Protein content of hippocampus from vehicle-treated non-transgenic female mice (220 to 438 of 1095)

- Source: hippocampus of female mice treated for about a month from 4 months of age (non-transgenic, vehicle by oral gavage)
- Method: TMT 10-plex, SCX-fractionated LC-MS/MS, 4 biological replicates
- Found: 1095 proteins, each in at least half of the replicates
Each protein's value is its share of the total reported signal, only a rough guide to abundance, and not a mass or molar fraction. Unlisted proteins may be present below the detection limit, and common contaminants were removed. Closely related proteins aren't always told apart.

| Rank | Gene name | Description | Abundance (%) |
| --- | --- | --- | --- |
| 220 | Nt5c | 5'(3')-deoxyribonucleotidase, cytosolic type | 0.077 |
| 221 | Arpc5l | Actin-related protein 2/3 complex subunit 5-like protein | 0.076 |
| 222 | Atp6v1c1 | V-type proton ATPase subunit C 1 | 0.076 |
| 223 | Pcmt1 | Protein-L-isoaspartate O-methyltransferase | 0.076 |
| 224 | Tppp3 | Tubulin polymerization-promoting protein family member 3 | 0.075 |
| 225 | Hnrnph1 | Heterogeneous nuclear ribonucleoprotein H | 0.075 |
| 226 | Wasf1 | Actin-binding protein WASF1 | 0.074 |
| 227 | Atp6v1d | V-type proton ATPase subunit D | 0.074 |
| 228 | Otub1 | Ubiquitin thioesterase OTUB1 | 0.074 |
| 229 | Crk | Adapter molecule crk | 0.072 |
| 230 | Got2 | Aspartate aminotransferase, mitochondrial | 0.072 |
| 231 | Stx1a | Syntaxin-1A | 0.071 |
| 232 | Ppid | Peptidyl-prolyl cis-trans isomerase D | 0.071 |
| 233 | Skp1 | S-phase kinase-associated protein 1 | 0.071 |
| 234 | Map6 | Microtubule-associated protein 6 | 0.071 |
| 235 | Sept5 | Septin 5 | 0.07 |
| 236 | Gmfb | Glia maturation factor beta | 0.07 |
| 237 | Asrgl1 | Isoaspartyl peptidase/L-asparaginase | 0.07 |
| 238 | Pin1 | Peptidyl-prolyl cis-trans isomerase NIMA-interacting 1 | 0.069 |
| 239 | Srcin1 | SRC kinase-signaling inhibitor 1 | 0.069 |
| 240 | Sod2 | Superoxide dismutase [Mn], mitochondrial | 0.068 |
| 241 | Psma5 | Proteasome subunit alpha type-5 | 0.068 |
| 242 | Rab2a | Ras-related protein Rab-2A | 0.068 |
| 243 | Hnrnpab | Heterogeneous nuclear ribonucleoprotein A/B | 0.068 |
| 244 | Tubb4b | Tubulin beta-4B chain | 0.067 |
| 245 | Syt1 | Synaptotagmin-1 | 0.067 |
| 246 | Serbp1 | Plasminogen activator inhibitor 1 RNA-binding protein | 0.067 |
| 247 | Atp5po | ATP synthase peripheral stalk subunit OSCP, mitochondrial | 0.066 |
| 248 | Syn2 | Synapsin-2 | 0.066 |
| 249 | Marcks | Myristoylated alanine-rich C-kinase substrate | 0.065 |
| 250 | Arpc2 | Actin-related protein 2/3 complex subunit 2 | 0.064 |
| 251 | Idh3b | Isocitrate dehydrogenase | 0.064 |
| 252 | Mapre2 | Microtubule-associated protein RP/EB family member 2 | 0.064 |
| 253 | Nsf | Vesicle-fusing ATPase | 0.064 |
| 254 | Akr1a1 | Aldo-keto reductase family 1 member A1 | 0.064 |
| 255 | Dlg1 | Disks large homolog 1 | 0.063 |
| 256 | Ndufs8 | NADH dehydrogenase [ubiquinone] iron-sulfur protein 8, mitochondrial | 0.063 |
| 257 | Ndufb11 | NADH dehydrogenase [ubiquinone] 1 beta subcomplex subunit 11, mitochondrial | 0.063 |
| 258 | Psmb4 | Proteasome subunit beta type-4 | 0.062 |
| 259 | Pdap1 | 28 kDa heat- and acid-stable phosphoprotein | 0.062 |
| 260 | Erp29 | Endoplasmic reticulum resident protein 29 | 0.062 |
| 261 | Ppp1r1a | Protein phosphatase 1 regulatory subunit 1A | 0.061 |
| 262 | Clint1 | Clathrin interactor 1 | 0.061 |
| 263 | Lin7a | Protein lin-7 homolog A | 0.061 |
| 264 | Lsamp | Limbic system-associated membrane protein | 0.06 |
| 265 | Abi2 | Abl interactor 2 | 0.06 |
| 266 | Psmc4 | 26S proteasome regulatory subunit 6B | 0.059 |
| 267 | Cntn1 | Contactin-1 | 0.059 |
| 268 | Gpi | Glucose-6-phosphate isomerase | 0.059 |
| 269 | Epn2 | Epsin-2 | 0.058 |
| 270 | Sh3gl1 | Endophilin-A2 | 0.058 |
| 271 | Hagh | Hydroxyacylglutathione hydrolase, mitochondrial | 0.058 |
| 272 | Cpe | Carboxypeptidase E | 0.058 |
| 273 | S100b | Protein S100-B | 0.058 |
| 274 | H4c1 | Histone H4 | 0.058 |
| 275 | Khsrp | Far upstream element-binding protein 2 | 0.058 |
| 276 | Hnrnpdl | Heterogeneous nuclear ribonucleoprotein D-like | 0.055 |
| 277 | Atp6v0d1 | V-type proton ATPase subunit d 1 | 0.055 |
| 278 | Dbnl | Drebrin-like protein | 0.055 |
| 279 | Atp6v1g2 | V-type proton ATPase subunit G 2 | 0.055 |
| 280 | H1-4 | Histone H1.4 | 0.054 |
| 281 | Clip2 | CAP-Gly domain-containing linker protein 2 | 0.054 |
| 282 | Bsn | Protein bassoon | 0.054 |
| 283 | Sept7 | Septin 7 | 0.054 |
| 284 | Slc3a2 | Amino acid transporter heavy chain SLC3A2 | 0.053 |
| 285 | Pfdn2 | Prefoldin subunit 2 | 0.053 |
| 286 | Hnrnpd | Heterogeneous nuclear ribonucleoprotein D0 | 0.052 |
| 287 | Taldo1 | Transaldolase | 0.052 |
| 288 | Acat1 | Acetyl-CoA acetyltransferase, mitochondrial | 0.052 |
| 289 | Crkl | Crk-like protein | 0.051 |
| 290 | Hspa2 | Heat shock-related 70 kDa protein 2 | 0.051 |
| 291 | Rufy3 | Protein RUFY3 | 0.051 |
| 292 | Glud1 | Glutamate dehydrogenase 1, mitochondrial | 0.051 |
| 293 | Snx3 | Sorting nexin 3, isoform CRA_b | 0.051 |
| 294 | Sh3gl3 | Endophilin-A3 | 0.051 |
| 295 | Nefh | Neurofilament heavy polypeptide | 0.051 |
| 296 | Aco2 | Aconitate hydratase, mitochondrial | 0.051 |
| 297 | P4hb | Protein disulfide-isomerase | 0.05 |
| 298 | Scg2 | Secretogranin-2 | 0.05 |
| 299 | Sorbs1 | Sorbin and SH3 domain-containing protein 1 | 0.05 |
| 300 | Wasf3 | Actin-binding protein WASF3 | 0.05 |
| 301 | Rab3a | Ras-related protein Rab-3A | 0.05 |
| 302 | Rtn4 | Reticulon-4 | 0.05 |
| 303 | Eef1d | Elongation factor 1-delta | 0.049 |
| 304 | Pfn2 | Profilin-2 | 0.049 |
| 305 | Cyb5b | Cytochrome b5 type B | 0.049 |
| 306 | Mif | Macrophage migration inhibitory factor | 0.049 |
| 307 | Tubb3 | Tubulin beta-3 chain | 0.049 |
| 308 | Ranbp1 | Ran-specific GTPase-activating protein | 0.048 |
| 309 | Pdia6 | Protein disulfide-isomerase A6 | 0.048 |
| 310 | Pcdh1 | Protocadherin 1 | 0.048 |
| 311 | Psmc3 | 26S proteasome regulatory subunit 6A | 0.048 |
| 312 | Psma7 | Proteasome subunit alpha type-7 | 0.047 |
| 313 | Cald1 | Caldesmon 1 | 0.047 |
| 314 | Cbx3 | Cbx3 protein | 0.047 |
| 315 | Tubb5 | Tubulin beta-5 chain | 0.047 |
| 316 | Pea15 | Astrocytic phosphoprotein PEA-15 | 0.047 |
| 317 | Rps12 | 40S ribosomal protein S12 | 0.047 |
| 318 | Chmp4b | Charged multivesicular body protein 4b | 0.047 |
| 319 | Cadm3 | Cell adhesion molecule 3 | 0.047 |
| 320 | H3-3a | Histone H3.3 | 0.047 |
| 321 | Ncam1 | Neural cell adhesion molecule 1 | 0.047 |
| 322 | Sept3 | Septin 3 | 0.046 |
| 323 | Pak1 | Non-specific serine/threonine protein kinase | 0.045 |
| 324 | Eif1a | Eukaryotic translation initiation factor 1A | 0.045 |
| 325 | Acyp2 | Acylphosphatase-2 | 0.045 |
| 326 | Gdi1 | Rab GDP dissociation inhibitor alpha | 0.045 |
| 327 | Coq9 | Ubiquinone biosynthesis protein COQ9, mitochondrial | 0.045 |
| 328 | Ezr | Ezrin | 0.045 |
| 329 | Dpysl3 | Dihydropyrimidinase-related protein 3 | 0.044 |
| 330 | Anp32a | Acidic leucine-rich nuclear phosphoprotein 32 family member A | 0.044 |
| 331 | Ckap4 | Cytoskeleton-associated protein 4 | 0.044 |
| 332 | Gstp1 | Glutathione S-transferase P 1 | 0.043 |
| 333 | Rgs7 | Regulator of G-protein-signaling 7 | 0.043 |
| 334 | Rab6a | Ras-related protein Rab-6A | 0.043 |
| 335 | Csnk2a1 | Casein kinase II subunit alpha | 0.043 |
| 336 | Sfpq | Splicing factor, proline- and glutamine-rich | 0.043 |
| 337 | Timm8a1 | Mitochondrial import inner membrane translocase subunit Tim8 A | 0.042 |
| 338 | Gpm6a | Neuronal membrane glycoprotein M6-a | 0.042 |
| 339 | Add1 | Alpha-adducin | 0.042 |
| 340 | Calu | Calumenin | 0.042 |
| 341 | Lrpap1 | Alpha-2-macroglobulin receptor-associated protein | 0.042 |
| 342 | Ehd3 | EH domain-containing protein 3 | 0.042 |
| 343 | Eps15l1 | Epidermal growth factor receptor substrate 15-like 1 | 0.042 |
| 344 | Ak4 | Adenylate kinase 4, mitochondrial | 0.041 |
| 345 | Cbr1 | Carbonyl reductase [NADPH] 1 | 0.041 |
| 346 | Tfg | TFG protein | 0.041 |
| 347 | Lgals1 | Galectin-1 | 0.041 |
| 348 | Rala | Ras-related protein Ral-A | 0.041 |
| 349 | Ddah1 | N(G),N(G)-dimethylarginine dimethylaminohydrolase 1 | 0.041 |
| 350 | Jpt1 | Jupiter microtubule associated homolog 1 | 0.041 |
| 351 | Psmd9 | 26S proteasome non-ATPase regulatory subunit 9 | 0.041 |
| 352 | Rtn3 | Reticulon-3 | 0.04 |
| 353 | Rps28 | 40S ribosomal protein S28 | 0.04 |
| 354 | Ckm | Creatine kinase M-type | 0.04 |
| 355 | Lap3 | Cytosol aminopeptidase | 0.04 |
| 356 | Psma3 | Proteasome subunit alpha type-3 | 0.039 |
| 357 | Nudc | Nuclear migration protein nudC | 0.039 |
| 358 | Actr1a | Alpha-centractin | 0.039 |
| 359 | Mtco2 | Cytochrome c oxidase subunit 2 | 0.039 |
| 360 | Fubp1 | Far upstream element-binding protein 1 | 0.039 |
| 361 | Rcn2 | Reticulocalbin-2 | 0.039 |
| 362 | Myl11 | Myosin regulatory light chain 11 | 0.039 |
| 363 | Snap29 | Synaptosomal-associated protein 29 | 0.038 |
| 364 | Cltc | Clathrin heavy chain 1 | 0.038 |
| 365 | Hk1 | Hexokinase 1, isoform CRA_f | 0.038 |
| 366 | C1qbp | Complement component 1 Q subcomponent-binding protein, mitochondrial | 0.038 |
| 367 | Ewsr1 | RNA-binding protein EWS | 0.037 |
| 368 | Baiap2 | Brain-specific angiogenesis inhibitor 1-associated protein 2 | 0.037 |
| 369 | Slc25a4 | ADP/ATP translocase 1 | 0.037 |
| 370 | Ctsd | Cathepsin D | 0.037 |
| 371 | Ftl1 | Ferritin | 0.037 |
| 372 | Rad23b | UV excision repair protein RAD23 homolog B | 0.037 |
| 373 | Ist1 | IST1 homolog | 0.037 |
| 374 | Txn | Thioredoxin | 0.036 |
| 375 | Tpm4 | Tropomyosin alpha-4 chain | 0.036 |
| 376 | Tubb4a | Tubulin beta-4A chain | 0.036 |
| 377 | Chgb | Secretogranin-1 | 0.036 |
| 378 | Ndufa6 | NADH dehydrogenase [ubiquinone] 1 alpha subcomplex subunit 6 | 0.036 |
| 379 | Eef1a1 | Elongation factor 1-alpha 1 | 0.036 |
| 380 | Calb2 | Calretinin | 0.036 |
| 381 | Fabp5 | Fatty acid-binding protein 5 | 0.036 |
| 382 | Ndufa13 | NADH dehydrogenase [ubiquinone] 1 alpha subcomplex subunit 13 | 0.035 |
| 383 | Pspc1 | Paraspeckle component 1 | 0.035 |
| 384 | Stxbp1 | Syntaxin-binding protein 1 | 0.035 |
| 385 | Nono | Non-POU domain-containing octamer-binding protein | 0.035 |
| 386 | Hnrnpa3 | Heterogeneous nuclear ribonucleoprotein A3 | 0.035 |
| 387 | Phf24 | PHD finger protein 24 | 0.035 |
| 388 | Lmnb1 | Lamin-B1 | 0.035 |
| 389 | Rap1b | Ras-related protein Rap-1b | 0.034 |
| 390 | Map2k1 | Dual specificity mitogen-activated protein kinase kinase 1 | 0.034 |
| 391 | Sgtb | Small glutamine-rich tetratricopeptide repeat-containing protein beta | 0.034 |
| 392 | Mapre3 | Microtubule-associated protein RP/EB family member 3 | 0.034 |
| 393 | Gm7324 | Predicted gene 7324 | 0.034 |
| 394 | Ppp1r2 | Protein phosphatase inhibitor 2 | 0.034 |
| 395 | Pdcd5 | Programmed cell death protein 5 | 0.033 |
| 396 | Homer3 | Homer protein homolog 3 | 0.033 |
| 397 | Hspa1a | Heat shock 70 kDa protein 1A | 0.033 |
| 398 | Stx12 | Syntaxin-12 | 0.033 |
| 399 | Ran | GTP-binding nuclear protein Ran | 0.033 |
| 400 | Rbm3 | RNA-binding protein 3 | 0.033 |
| 401 | Scg5 | Neuroendocrine protein 7B2 | 0.033 |
| 402 | Phpt1 | 14 kDa phosphohistidine phosphatase | 0.033 |
| 403 | Omg | Oligodendrocyte-myelin glycoprotein | 0.033 |
| 404 | Auh | Methylglutaconyl-CoA hydratase, mitochondrial | 0.033 |
| 405 | RTRAF | RNA transcription, translation and transport factor protein | 0.033 |
| 406 | Ldha | L-lactate dehydrogenase | 0.032 |
| 407 | Nfu1 | NFU1 iron-sulfur cluster scaffold homolog, mitochondrial | 0.032 |
| 408 | Ubap2l | Ubiquitin-associated protein 2-like | 0.032 |
| 409 | Tom1l2 | TOM1-like protein 2 | 0.032 |
| 410 | Mff | Mitochondrial fission factor | 0.032 |
| 411 | Fkbp2 | Peptidyl-prolyl cis-trans isomerase FKBP2 | 0.032 |
| 412 | Vcp | Transitional endoplasmic reticulum ATPase | 0.032 |
| 413 | Cpne6 | Copine-6 | 0.032 |
| 414 | Arpc4 | Actin-related protein 2/3 complex subunit 4 | 0.032 |
| 415 | Hint1 | Adenosine 5'-monophosphoramidase HINT1 | 0.032 |
| 416 | Vdac2 | Voltage-dependent anion-selective channel protein 2 | 0.032 |
| 417 | Hsp90aa1 | Heat shock protein HSP 90-alpha | 0.031 |
| 418 | Coro1a | Coronin-1A | 0.031 |
| 419 | Pcnp | PEST proteolytic signal-containing nuclear protein | 0.031 |
| 420 | Gda | Guanine deaminase | 0.031 |
| 421 | Gnb2 | Guanine nucleotide-binding protein G(I)/G(S)/G(T) subunit beta-2 | 0.031 |
| 422 | Stx6 | Syntaxin-6 | 0.031 |
| 423 | Dnm1l | Dynamin-1-like protein | 0.031 |
| 424 | Ermn | Ermin | 0.03 |
| 425 | Snap91 | Clathrin coat assembly protein AP180 | 0.03 |
| 426 | Nipsnap1 | Protein NipSnap homolog 1 | 0.03 |
| 427 | Tpd52 | Tumor protein D52 | 0.03 |
| 428 | Cfl2 | Cofilin-2 | 0.03 |
| 429 | Ube2v2 | Ubiquitin-conjugating enzyme E2 variant 2 | 0.03 |
| 430 | Ndufs1 | NADH-ubiquinone oxidoreductase 75 kDa subunit, mitochondrial | 0.03 |
| 431 | Gnaq | Guanine nucleotide-binding protein G(q) subunit alpha | 0.03 |
| 432 | Arf5 | ADP-ribosylation factor 5 | 0.03 |
| 433 | Septin2 | Septin-2 | 0.029 |
| 434 | Cdh13 | Cadherin-13 | 0.029 |
| 435 | Sf3b2 | Splicing factor 3B subunit 2 | 0.029 |
| 436 | Psmc1 | 26S proteasome regulatory subunit 4 | 0.029 |
| 437 | Scrn1 | Secernin-1 | 0.029 |
| 438 | Caprin1 | Caprin-1 | 0.029 |